Title: Chlorocebus sabaeus MCM2 (DNA helicase)

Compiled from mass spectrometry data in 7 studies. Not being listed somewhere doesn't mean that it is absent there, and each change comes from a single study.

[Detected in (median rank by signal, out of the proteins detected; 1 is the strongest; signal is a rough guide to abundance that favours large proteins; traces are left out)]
Vero E6 cells (Chlorocebus sabaeus with Severe acute respiratory syndrome coronavirus 2)  #210 of 2900 (6 studies, 160 to 1200)
COS-7 cells  #540 of 7900 (1 study)
Vero E6 cells  #780 of 5100 (2 studies, 370 to 1200)